# Mus musculus Serine protease 27 (Prss27)

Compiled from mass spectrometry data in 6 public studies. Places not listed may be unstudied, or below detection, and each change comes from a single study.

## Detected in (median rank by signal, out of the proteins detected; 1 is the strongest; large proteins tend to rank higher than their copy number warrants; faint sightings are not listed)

tear fluid: #330 of 1300 (2 studies)
saliva: #480 of 2700 (1 study)

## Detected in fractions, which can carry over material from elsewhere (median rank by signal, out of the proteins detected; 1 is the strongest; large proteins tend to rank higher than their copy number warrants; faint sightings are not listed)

prostate organoids, culture medium: #92 of 310 (1 study)

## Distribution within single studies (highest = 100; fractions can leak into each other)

fractions of 4T1 cells: small extracellular vesicles 100, 2800 g pellet 59, large extracellular vesicles 33, motile vesicles 18

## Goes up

back skin of adult mice | imiquimod with vehicle gel vs vehicle gel only | 7.1-fold (n=6)

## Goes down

back skin of adult mice | zileuton vs vehicle gel, both with imiquimod | 1.8-fold (n=6)
back skin of adult mice | cligosiban vs vehicle gel, both with imiquimod | 2.1-fold (n=6)
back skin of adult mice | anti-IL-17RA antibody vs vehicle gel, both with imiquimod | 1.8-fold (n=6)
tears of adult male mice | corneal abrasion (18 h) vs basal, in Pax6+/+ mice | 2.2-fold (n=5)

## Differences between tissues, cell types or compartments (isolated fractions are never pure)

extracellular vesicles from mouse 4T1 breast cancer cells | MoVes vs small EVs | 5-fold lower (n=3)